## Homo sapiens C15orf52, chromosome 15 open reading frame 52

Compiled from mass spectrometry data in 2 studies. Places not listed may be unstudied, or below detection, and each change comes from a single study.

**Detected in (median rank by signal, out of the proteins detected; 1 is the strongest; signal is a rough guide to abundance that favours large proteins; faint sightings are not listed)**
- left atrium: rank 2600 of 5300 (1 study)
- left ventricle: rank 2700 of 5000 (1 study)
- right atrium: rank 2900 of 5300 (1 study)

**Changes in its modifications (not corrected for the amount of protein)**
- S137 phosphorylation (H0YM82): human coronary artery endothelial cells in culture; VEGFA (15 min) vs untreated: 1.8× lower (n=4)